Ptgr2 Uncharacterized protein in Cavia porcellus

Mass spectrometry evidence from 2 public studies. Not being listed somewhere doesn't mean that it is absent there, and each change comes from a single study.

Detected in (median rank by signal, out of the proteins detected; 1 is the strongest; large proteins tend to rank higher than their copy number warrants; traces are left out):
* choroid; no. 1500 of 6700 (1 study)
* retina; no. 1500 of 6600 (1 study)
* cochlea; no. 690 of 1300 (1 study)
* sclera; no. 2100 of 6100 (1 study)